# MGAL_10B011281, Ran-binding protein 3, Mytilus galloprovincialis

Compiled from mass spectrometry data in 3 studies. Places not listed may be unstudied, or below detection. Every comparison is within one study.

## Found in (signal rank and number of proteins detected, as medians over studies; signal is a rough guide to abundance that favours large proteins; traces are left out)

* hemocytes [no. 660 of 1100 (1 study)]
* gill [no. 1400 of 3600 (1 study)]
* oocytes [no. 1200 of 2700 (1 study)]